**Bifunctional protein HldE (hldE), Pseudomonas aeruginosa**

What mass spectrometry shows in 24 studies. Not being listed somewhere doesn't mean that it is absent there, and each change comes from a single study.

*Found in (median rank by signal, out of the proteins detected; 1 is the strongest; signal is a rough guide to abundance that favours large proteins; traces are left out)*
• cultured cells (Pseudomonas aeruginosa with Pseudomonas phage WCHPA-P1); rank 330 of 3400 (1 study)
• cultured cells (Pseudomonas aeruginosa with Pseudomonas phage phiKZ); rank 340 of 3000 (2 studies, 340 to 350)
• cultured cells; rank 580 of 2600 (21 studies, middle half 460 to 670)
• intracellular in epithelial cells (Pseudomonas aeruginosa with Homo sapiens); rank 1000 of 4200 (1 study)

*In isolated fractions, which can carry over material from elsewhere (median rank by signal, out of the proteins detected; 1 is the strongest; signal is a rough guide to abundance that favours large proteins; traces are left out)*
• cultured cells, soluble fraction; rank 580 of 2200 (1 study)

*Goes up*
• nutrient-replete growth vs 48 h nitrogen starvation — Pseudomonas aeruginosa UCBPP-PA14 cells in MOPS minimal medium — 1.9× (n=4)